**Sus scrofa SRP19 Signal recognition particle 19 kDa protein**

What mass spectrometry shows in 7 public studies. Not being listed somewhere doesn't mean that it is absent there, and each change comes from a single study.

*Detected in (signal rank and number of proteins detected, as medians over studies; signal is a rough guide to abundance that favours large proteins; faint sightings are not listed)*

• pancreas  rank 1600 of 6500 (2 studies, 570 to 2600)
• pancreatic ductal organoids  rank 2800 of 8300 (1 study)
• pituitary gland  rank 3100 of 6400 (1 study)
• lung  rank 3300 of 6100 (1 study)
• liver  rank 3600 of 5600 (1 study)
• anterior pituitary cells  rank 4400 of 6400 (1 study)